ureD – Urease accessory protein UreD in Staphylococcus aureus

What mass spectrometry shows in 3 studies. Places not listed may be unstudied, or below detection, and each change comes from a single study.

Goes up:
  ciprofloxacin-resistant vs ciprofloxacin-sensitive strain, both in TSB medium [ciprofloxacin-resistant Staphylococcus aureus (strain NCTC 8325 background) vs ciprofloxacin-sensitive Staphylococcus aureus (strain NCTC 8325 background)]: 8.8x (n=3)

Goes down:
  16 h vs 3 h of growth [cells of Staphylococcus aureus USA300 LAC grown in TSB]: 1.5x (n=4)
  cefazolin (16 µg/mL) vs untreated [Staphylococcus aureus USA300 JE2 cultures in BHI broth]: 2.3x (n=3)